# Acidic and phosphorylated metabolites in fasted liver of hepatocyte-specific Per1 knockout mice

These mice have Period 1 deleted only in hepatocytes. The study proposes that this clock gene shapes whether the liver burns glucose- or fat-derived fuel, independently of the rest of the clock. After a 16-hour fast the mice received a two-hour intravenous infusion of 13C-labelled glucose. Liver extracts were then profiled by targeted negative-mode hydrophilic-interaction LC-MS.

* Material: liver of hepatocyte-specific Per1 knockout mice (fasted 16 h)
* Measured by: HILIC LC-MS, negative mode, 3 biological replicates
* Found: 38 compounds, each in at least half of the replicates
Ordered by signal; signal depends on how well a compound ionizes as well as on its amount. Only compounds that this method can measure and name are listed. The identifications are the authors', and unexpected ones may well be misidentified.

* Lactic acid
* Malic acid
* Palmitic acid
* Glutathione
* Aspartic acid
* Stearic acid
* Oleic acid
* Citric acid
* Succinic acid
* Glycerol 3-phosphate
* Glucose
* 2-Hydroxyglutaric acid
* Fumaric acid
* Uridine
* UDP-N-acetylglucosamine
* Uracil
* Glycerol
* Glycine
* UDP-glucose or UDP-galactose
* 2-Oxoglutaric acid
* Ribose 5-phosphate
* Glutaric acid
* Glutathione disulfide
* UDP-glucuronic acid
* Glucose 6-phosphate
* CMP
* Pyruvic acid
* Thymine
* Orotic acid
* Sedoheptulose 7-phosphate
* NADH
* 2-Phosphoglyceric acid
* NADP+
* Glucosamine 6-phosphate
* Acetyl-CoA
* NADPH
* 6-Phosphogluconic acid
* Phosphoenolpyruvic acid

Lactate and malate give the largest signals, followed by free long-chain fatty acids, glutathione and aspartate. Glycolytic and pentose phosphate intermediates such as glucose 6-phosphate, sedoheptulose 7-phosphate and 6-phosphogluconate are detected at low intensity. Because ionization efficiency varies, the ordering is not a ranking of concentration.